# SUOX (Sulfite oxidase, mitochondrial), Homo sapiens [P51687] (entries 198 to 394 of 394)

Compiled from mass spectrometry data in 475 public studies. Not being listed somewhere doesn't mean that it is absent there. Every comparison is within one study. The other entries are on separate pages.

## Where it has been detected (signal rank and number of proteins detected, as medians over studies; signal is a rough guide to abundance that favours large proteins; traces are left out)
• 293T cells; rank 4100 of 7600 (1 study)
• MIA PaCa-2 cells; rank 3800 of 6500 (2 studies, 3600 to 4000)
• MCF7 cells; rank 3800 of 6600 (10 studies, middle half 3500 to 4000)
• MAST109 cells; rank 4400 of 8700 (1 study)
• MRC-5 cells (Homo sapiens with Simian adenovirus Y25 with Severe acute respiratory syndrome coronavirus 2); rank 3600 of 5900 (1 study)
• dermal lymphatic endothelial cells; rank 3200 of 4600 (1 study)
• colorectal adenoma; rank 3400 of 5200 (2 studies, 3400 to 3500)
• H460 cells; rank 3800 of 6500 (1 study)
• induced pluripotent stem cells; rank 4200 of 7800 (11 studies, middle half 3100 to 4700)
• LX-2 cells; rank 4100 of 7300 (2 studies, 3700 to 4500)
• K562 cells; rank 4000 of 7100 (9 studies, middle half 3500 to 4400)
• pancreatic tumor; rank 4400 of 8200 (2 studies, 3900 to 4800)
• SNU-423 cells; rank 3900 of 6600 (1 study)
• intestinal organoid monolayers (Homo sapiens with microbial community); rank 3900 of 6300 (1 study)
• A375 cells; rank 4400 of 8000 (4 studies, 2300 to 5000)
• jejunal enteroids; rank 4000 of 6700 (1 study)
• HUVEC; rank 4300 of 7500 (4 studies, 2800 to 4900)
• EA.hy926 cells; rank 4400 of 7900 (2 studies, 3800 to 4900)
• melanoma; rank 4200 of 7300 (3 studies, 2700 to 4900)
• 1321N1 cells; rank 5100 of 11000 (1 study)
• MDA-MB-468 cells; rank 4600 of 8800 (2 studies, 2700 to 6600)
• pleura; rank 3700 of 5500 (1 study)
• fibroblasts (Homo sapiens with Human betaherpesvirus 5); rank 4100 of 6900 (1 study)
• HAP1 cells; rank 4400 of 7800 (4 studies, 3400 to 5300)
• ovarian clear cell carcinoma cells; rank 3900 of 6100 (1 study)
• embryoid bodies; rank 4300 of 7200 (1 study)
• foreskin fibroblasts; rank 4800 of 9000 (1 study)
• 1BR3-hTERT cells; rank 4300 of 7400 (1 study)
• iPSC-derived midbrain dopaminergic neurons; rank 4200 of 6800 (2 studies)
• exocrine pancreas parenchyma; rank 3900 of 5900 (1 study)
• temporal cortex; rank 3700 of 5300 (1 study)
• MCF7 and T47D cells; rank 4400 of 7400 (1 study)
• OVCAR-3 cells; rank 4700 of 8700 (2 studies, 3500 to 6000)
• MCF10A cells; rank 4200 of 6800 (2 studies, 3500 to 5000)
• brain microvascular endothelial cells; rank 4200 of 6500 (2 studies, 3300 to 5000)
• MEG-01 cells; rank 4400 of 7300 (2 studies, 3800 to 5000)
• NCI-H2030 cells; rank 4100 of 6200 (1 study)
• neural progenitor cells; rank 4500 of 7500 (2 studies, 3900 to 5000)
• hTERT RPE-1 cells; rank 4400 of 7100 (1 study)
• iPSC-derived endothelial cells; rank 4200 of 6700 (1 study)
• hESC-derived organoids; rank 4400 of 7200 (1 study)
• midbrain organoids; rank 4100 of 6300 (1 study)
• colon cancer cells; rank 4100 of 6100 (1 study)
• hepatic stellate cells; rank 4200 of 6400 (1 study)
• vertebra; rank 4000 of 5700 (1 study)
• Merkel cell carcinoma xenograft tumor (Homo sapiens with Mus musculus); rank 5500 of 11000 (1 study)
• WM239A cells; rank 4500 of 7200 (1 study)
• HFFF2 cells; rank 4400 of 6700 (1 study)
• fibroblasts; rank 4600 of 7300 (3 studies, 3500 to 5200)
• pericytes; rank 4400 of 6500 (1 study)
• HT-1080 cells; rank 5000 of 8500 (2 studies, 4900 to 5100)
• RKO cells; rank 4600 of 7000 (1 study)
• HEK293 cells; rank 4600 of 7200 (17 studies, middle half 4100 to 5100)
• HFFF-TERT fibroblasts (Homo sapiens with Human betaherpesvirus 5); rank 4600 of 7000 (2 studies, 3900 to 5300)
• BT-549 cells; rank 4700 of 7200 (2 studies, 4500 to 4900)
• pericytes (Homo sapiens with Human immunodeficiency virus 1 with Severe acute respiratory syndrome coronavirus 2); rank 4500 of 6500 (1 study)
• T-REx-293 cells; rank 5300 of 8900 (1 study)
• pericytes (Homo sapiens with Severe acute respiratory syndrome coronavirus 2); rank 4500 of 6500 (1 study)
• A549 cells (Homo sapiens with Influenza A virus); rank 5300 of 8800 (2 studies, 4800 to 5700)
• HT-29 cells; rank 4900 of 7500 (1 study)
• MDA-MB-231 cells; rank 4700 of 7000 (7 studies, 1100 to 6700)
• Calu-3 cells; rank 4900 of 7400 (2 studies, 4700 to 5000)
• OVCAR-8 cells; rank 4600 of 6600 (1 study)
• LS1034 cells; rank 5000 of 7900 (1 study)
• SK-MEL-147 cells; rank 5100 of 8000 (1 study)
• glioblastoma cells; rank 4800 of 7200 (3 studies, 4100 to 6800)
• KBM-7 cells; rank 5000 of 7500 (1 study)
• placenta barrier model; rank 4900 of 7200 (1 study)
• SH-SY5Y cells; rank 5300 of 8600 (8 studies, middle half 4900 to 5800)
• MEL202 R625G-DEG cells; rank 5100 of 7900 (1 study)
• lentoid bodies; rank 5400 of 8700 (1 study)
• mobilized peripheral blood CD34+ cells; rank 5300 of 8300 (1 study)
• articular chondrocytes; rank 5000 of 7200 (1 study)
• Calu-3 cells (Homo sapiens with Severe acute respiratory syndrome coronavirus 2); rank 5100 of 7500 (2 studies, 5000 to 5100)
• ARPE-19 cells; rank 5400 of 8300 (1 study)
• IMR-90 cells; rank 5500 of 8500 (1 study)
• cultured cancer cells; rank 5500 of 8300 (1 study)
• U2OS cells; rank 5700 of 9000 (2 studies, 5500 to 5900)
• LPS141 cells; rank 5500 of 8200 (1 study)
• MM.1S cells; rank 5500 of 8300 (1 study)
• JJN-3 cells; rank 5800 of 8400 (1 study)
• NCI-H660 cells; rank 6300 of 9500 (1 study)

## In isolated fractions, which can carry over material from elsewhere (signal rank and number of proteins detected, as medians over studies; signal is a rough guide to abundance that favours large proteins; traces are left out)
• liver, mitochondria; rank 63 of 480 (1 study)
• blood serum, depleted of abundant proteins; rank 190 of 1200 (1 study)
• liver, low-speed pellet; rank 510 of 3600 (1 study)
• angular gyrus, sarkosyl-insoluble fraction; rank 660 of 4000 (1 study)
• liver, microsomes; rank 730 of 3800 (1 study)
• SH-SY5Y cells, mitochondria; rank 680 of 3000 (1 study)
• liver, RIPA-soluble fraction; rank 660 of 2200 (1 study)
• retina, RIPA buffer extract; rank 1100 of 4600 (1 study)
• retina, lysis buffer extract; rank 1300 of 4400 (1 study)

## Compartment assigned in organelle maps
• mitochondrion; U2OS cells, Flp-In 293 cells, MRC-5 cells, fibroblasts, liver, SGBS adipocytes, iNeurons

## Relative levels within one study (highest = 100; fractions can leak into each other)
• endometrium cancer cell lines 100, prostate cancer cell lines 87, autonomic ganglia cancer cell lines 73, soft tissue cancer cell lines 71, down to haematopoietic and lymphoid cancer cell lines 15
• LCC2 cells 100, SK-BR-3 cells 93, MCF7 cells 93, HCC1187 cells 87, down to HCC70 cells 43
• T47D cells 100, HCC1419 cells 92, MCF7 cells 89, CAL-51 cells 68, down to SUM149PT cells 35
• hepatocytes 100, Kupffer cells 9, hepatic stellate cells 3, liver sinusoidal endothelial cells 1
• CCRF-SB cells 100, P30-OHKUBO cells 64, Kasumi-2 cells 63, COG-LL-402h cells 62, down to BE-13 cells 9
• KYSE-270 cells 100, TT cells 59, COR-L24 cells 18, SU.86.86 cells 9
• HEK293T cells 100, SK-N-AS cells 62, CAL-33 cells 8, Jurkat cells 5
• adipocytes 100, white adipose tissue 80, stromal vascular fraction 38
• HepG2 cells 100, PLC/PRF/5 cells 80, HuH-1 cells 61, HLE cells 56, down to SNU-387 cells 6
• MCF7 cells 100, NCI-H2030 cells 64, SK-MEL-147 cells 52, LPS141 cells 45, down to SK-MEL-2 cells 32
• fractions of neural stem cells: cytosol 100, whole 92, nucleus 19

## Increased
• human 22Rv1 prostate cancer cells vs human RWPE-1 benign prostate epithelial cells; 22Rv1 prostate cancer cells vs benign RWPE-1 cells, both in MEM: 5.3-fold (n=3)
• human ASC/TERT1 adipose-derived mesenchymal stem cells carrying an empty vector; osteogenic induction for 14 days vs growth medium (day 0), mock control cells: 2.4-fold (n=3)
• human ASC/TERT1 adipose-derived mesenchymal stem cells carrying a control shRNA vector; osteogenic induction for 14 days vs growth medium (day 0), control shRNA cells: 2.5-fold (n=3)
• engineered cardiac microtissues from human embryonic stem cell-derived cardiomyocytes and fibroblasts; hESC-macrophage engraftment vs no macrophages, day 3: 1.5-fold (n=7)
• human pluripotent stem cell-derived cardiac organoids; directed maturation protocol vs serum-free protocol: 1.5-fold (n=4)
• cultured human cells; STM METTL3 inhibitor vs DMSO: 1.5-fold (n=4)
• adipocytes differentiated in culture from stromal vascular fraction cells of human subcutaneous adipose tissue; rosiglitazone vs solvent control: 11-fold (n=7)
• human HCC827 lung adenocarcinoma cells; gefitinib-resistant HCC827/GR vs parental HCC827: 2.3-fold (n=3)
• human HEK293 cells; AOX expression in COX6B1 knockout vs COX6B1 knockout: 1.8-fold (n=3)
• H9 human embryonic stem cells differentiating into induced neurons by NGN2 induction; day 6 vs day 0 of neuronal differentiation: 1.4-fold (n=2)
• H9 human embryonic stem cells differentiating into induced neurons by NGN2 induction; day 8 vs day 0 of neuronal differentiation: 1.5-fold (n=2)
• H9 human embryonic stem cells differentiating into induced neurons by NGN2 induction; day 10 vs day 0 of neuronal differentiation: 1.5-fold (n=2)
• H9 human embryonic stem cells differentiating into induced neurons by NGN2 induction; day 12 vs day 0 of neuronal differentiation: 1.4-fold (n=2)
• human induced pluripotent stem cells 201B7 vs human dermal fibroblasts HDF1388 in culture; iPSC 201B7 vs parental dermal fibroblasts: 2-fold (n=3)
• human Ff-I01 iPSCs differentiated into hepatocyte-like cells in 2D culture; day 4 of differentiation vs day 0 iPSCs: 1.9-fold (n=2)
• human Ff-I01 iPSCs differentiated into hepatocyte-like cells in 2D culture; day 7 of differentiation vs day 0 iPSCs: 2-fold (n=3)
• human Ff-I01 iPSCs differentiated into hepatocyte-like cells in 2D culture; day 9 of differentiation vs day 0 iPSCs: 1.6-fold (n=3)
• human Ff-I01 iPSCs differentiated into hepatocyte-like cells in 2D culture; day 11 of differentiation vs day 0 iPSCs: 1.5-fold (n=3); this study has 3 more such comparisons
• human K029A melanoma cells; chronic BRAF-inhibitor resistant vs parental, both DMSO-treated: 5.6-fold (n=3)
• human K562 cells with SNORD98 gene inactivated; PMA vs untreated, in SNORD98-inactivated cells: quantified only in SNORD98 KO PMA (n=4)
• immortalized human KM155C25 skeletal muscle satellite cells; differentiation day 4 (96 h) vs proliferating myoblasts (day -1): 1.4-fold (n=3)
• fresh-frozen tumour tissue from patients with liver or bile duct cancers; hepatocellular carcinoma vs intrahepatic cholangiocarcinoma on normal liver: 9.4-fold (n=6)
• human LNCaP prostate cancer cells vs human RWPE-1 benign prostate epithelial cells; LNCaP prostate cancer cells vs benign RWPE-1 cells, both in MEM: 4.3-fold (n=3)
• human LUHMES cells differentiated towards neurons in culture; day 15 of differentiation vs day 0, wild type: 2.3-fold (n=3)
• human MCF-7 breast cancer cells FACS-sorted from 3D spheroids; co-culture with neural progenitor cells vs spheroids alone: 1.4-fold (n=4)
• human MCF7 breast cancer cells; long-term estrogen-deprived (LTED) cells in their own estrogen-free medium vs parental cells in normal medium: 1.7-fold (n=3)
• human MCF7 breast cancer cells; long-term estrogen deprivation vs parental regular medium: 2.2-fold (n=3)
• human MDA-MB-231 breast cancer cells; palbociclib (7 days) vs DMSO, in serum-containing medium: 1.6-fold (n=2)
• human MDA-MB-231 breast cancer cells; palbociclib (7 days) vs DMSO, serum-free medium for the last 24 h: 1.4-fold (n=3)
• serum-free culture medium of human MDA-MB-231 breast cancer cells; palbociclib (7 days) vs DMSO: 1.6-fold (n=3)
• human PANC-1 pancreatic carcinoma cells; vvDD-IL2 vaccinia virus infection vs mock: 1.5-fold (n=4)
• human PC3 prostate cancer cells vs human RWPE-1 benign prostate epithelial cells; PC3 prostate cancer cells vs benign RWPE-1 cells, both in MEM: 1.9-fold (n=3)
• human SH-SY5Y neuroblastoma cells; differentiated vs undifferentiated, wild type: 1.9-fold (n=3)
• human SH-SY5Y neuroblastoma cells; differentiation for 10 days vs undifferentiated, wild type: 2.7-fold (n=3)

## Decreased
• human 22Rv1 prostate cancer cells; PeS-9 (4 µM, 48 h) vs DMSO vehicle: 1.8-fold (n=3)
• human A1847 ovarian cancer cells; dBET6-resistant vs parental: 2-fold (n=4)
• human A1847 ovarian cancer cells; thalidomide-degrader-resistant vs parental: 1.7-fold (n=4)
• human A375 melanoma cells; riboflavin-deficient vs 1 µM riboflavin medium, 144 h: 1.5-fold (n=5)
• human A375 melanoma cells; CR-1-31-B (10 nM, 36 h) vs DMSO: 1.7-fold (n=4)
• human A549 lung epithelial cells; A. baumannii outer membrane vesicles (100 μg/ml, 3 h) vs PBS: 1.4-fold (n=5)
• colon mucosa from surgical resections of humans; inflamed Crohn's disease vs non-IBD control: 1.7-fold (n=8)
• colorectal cancer patient-derived organoid cells expanded in culture; interferon gamma (600 ng/ml, 48 h) vs DMSO vehicle control: 2-fold (n=3)
• colorectal carcinoma tissue vs colorectal adenoma tissue; colorectal cancer vs adenoma: 1.8-fold (n=30)
• microdissected parenchymal regions of pancreas from pancreatic ductal adenocarcinoma patients; neoplastic parenchyma vs histologically healthy acinar parenchyma: 3.3-fold (n=9)
• human HEK293 cells; COX6B1 knockout vs wild type: 1.8-fold (n=3)
• human HEK293T cells; NDUFB10 knockout vs wild type: 1.5-fold (n=3)
• immature hepatocytes (day 16 of differentiation) derived from human embryonic stem cells; HNF4A DNA-binding domain deletion vs wild type, at day 16: quantified only in Day 16 WT (n=4)
• human HT-1080 cells; NCGC-6782 (1 µM, 24 h) vs DMSO: 1.6-fold (n=4)
• human Huh7 hepatoma cells; MERS-CoV infection (24 h) vs mock: 1.5-fold (n=3)
• human iPSC-derived cells carrying doxycycline-inducible NGN2, cultured feeder-free; day 7 of neuronal induction vs undifferentiated iPSCs: 1.5-fold (n=3)
• human iPSC-derived cells carrying doxycycline-inducible NGN2, cultured feeder-free; day 14 of neuronal induction vs undifferentiated iPSCs: 1.6-fold (n=3)
• infrarenal abdominal aorta tissue from human adults; aneurysm tissue without thrombus vs control aorta: 2.4-fold (n=5)
• human KOLF2.1J iPSCs differentiated into neurons in culture; day 3 of neuronal differentiation vs undifferentiated iPSCs: 1.5-fold (n=5)
• human NGN3-inducible iPSC-derived neurons (NGN3m line) differentiated in culture; day 1 vs day 0 of doxycycline-induced NGN3 differentiation: 1.6-fold (n=3)
• human NGN3-inducible iPSC-derived neurons (NGN3m line) differentiated in culture; day 3 vs day 0 of doxycycline-induced NGN3 differentiation: 2.1-fold (n=3)
• lysosomes isolated by Lyso-IP from human K562 CRISPRi cells (total lysosomal extract); MYLIP knockdown vs non-targeting control: 1.5-fold (n=3)
• liver tissue from patients with hepatocellular carcinoma; hepatocellular carcinoma tumor vs adjacent non-tumor tissue: 5.4-fold (n=124)
• liver tissue of hepatocellular carcinoma patients; hepatocellular carcinoma tumor vs matched adjacent non-tumor tissue: 4.8-fold (n=8)
• formalin-fixed paraffin-embedded liver tissue from patients with hepatocellular carcinoma; lymphocyte-rich hepatocellular carcinoma vs adjacent normal tissue: 2.7-fold (n=13)
• immune cell-depleted cell pellets (tumor, hepatocyte and stromal cells) from liver tissue of patients with hepatocellular carcinoma; hepatocellular carcinoma tumor vs adjacent non-tumorous liver: 2.5-fold (n=29)
• RIPA-soluble protein fraction of human liver tissue; severe alcohol-related hepatitis vs healthy liver: 2-fold (n=11)
• RIPA-insoluble protein fraction of human liver tissue; severe alcohol-related hepatitis vs healthy liver: 1.7-fold (n=11)
• lung tissue of non-small cell lung cancer patients; lung tumor vs normal tumor-adjacent tissue: 1.6-fold (n=25)
• human MDA-MB-231 triple-negative breast cancer cells; cisplatin-resistant vs cisplatin-sensitive: 1.7-fold (n=3)
• human MDA-MB-231 triple-negative breast cancer cells; cisplatin-resistant vs cisplatin-sensitive: 1.9-fold (n=3)
• human MDA-MB-231 triple-negative breast cancer cells; TR-57 (150 nM, 48 h) vs DMSO vehicle: quantified only in DMSO control (n=11)
• primary human myotubes differentiated in culture from skeletal muscle myoblasts in serum-free medium; day 10 vs day 1 of differentiation, without IGF1: 1.8-fold (n=4)
• primary human myotubes differentiated in culture from skeletal muscle myoblasts in serum-free medium; day 10 vs day 1 of differentiation, with IGF1: 1.9-fold (n=4)
• formalin-fixed paraffin-embedded pancreas tissue from people; pancreatic ductal adenocarcinoma vs normal: quantified only in normal (n=9)
• human PaTu-8902 pancreatic cancer cells; 5 uM brequinar (7 days) vs DMSO: 1.3-fold (n=3)
• laser-microdissected cells from formalin-fixed prostate tissue of a patient with signet ring cell carcinoma; signet ring carcinoma cells vs non-cancerous epithelial cells: 2.3-fold (n=3)
• human ReNcell neural stem cells differentiated into neurons; day 8 vs day 0 of neuronal induction, 2D culture: 2.1-fold (n=2)
• human ReNcell neural stem cells differentiated into neurons; day 18 vs day 0 of neuronal induction, 2D culture: 2.4-fold (n=2)
• human ReNcell neural stem cells differentiated into neurons; day 8 vs day 0 of neuronal induction, 3D culture: 2.2-fold (n=2)
• human ReNcell neural stem cells differentiated into neurons; day 18 vs day 0 of neuronal induction, 3D culture: 2.8-fold (n=2)
• human induced pluripotent stem cell-derived retinal pigment epithelium monolayers; 48 h after enzymatic dissociation vs undissociated monolayer: 1.4-fold (n=3)
• in vitro differentiated human SGBS adipocytes; 10 µM TBBPA vs DMSO (8 days): 2.8-fold (n=4)
• in vitro differentiated human SGBS adipocytes; 10 µM TCBPA vs DMSO (8 days): 3.2-fold (n=4)

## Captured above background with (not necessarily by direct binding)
• anti-His pull-downs from human HEK293T Flp-In T-REx cells after DSP cross-linking and digitonin lysis; AFG3L2-His pull-down vs cells without His-tagged bait: 5.1-fold (n=4)
• anti-His pull-downs from human HEK293T Flp-In T-REx cells after DSP cross-linking and digitonin lysis; AFG3L2 E408Q-His pull-down vs cells without His-tagged bait: 3.9-fold (n=4)

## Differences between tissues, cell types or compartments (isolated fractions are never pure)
• Homo sapiens; primary adipocytes vs stromal vascular fraction: 2.6-fold higher (n=7)
• Homo sapiens; hepatic stellate cells vs hepatocytes: 31-fold lower (n=3)
• Homo sapiens; HepG2 cells vs PH5CH hepatocytes: 1.8-fold higher (n=3)
• Homo sapiens; liver sinusoidal endothelial cells vs hepatocytes: 100-fold lower (n=3)
• human neural stem cells; nucleus vs whole cell input: 4.6-fold lower (n=4)
• human neural stem cells; nucleus vs cytosol: 5-fold lower (n=4)
• Homo sapiens; islets vs exocrine tissue, non-pregnant: 1.6-fold higher (n=6)
• Homo sapiens; PC3 vs 22RV1 cells, both vehicle controls in full medium: 2.9-fold lower (n=2)
• Homo sapiens skeletal muscle; type II vs type I fibers, before training: 2.3-fold lower (n=12)
• Homo sapiens skeletal muscle; type II vs type I fibers, before training: 2.1-fold lower (n=12)
• Homo sapiens skeletal muscle fibers; fast-twitch vs slow-twitch fibers, before training: 1.9-fold lower (n=5)
• Homo sapiens; visceral vs subcutaneous adipose tissue: 2.2-fold lower (n=32)
• Homo sapiens; whole adipose tissue vs stromal vascular fraction: 2.2-fold higher (n=7)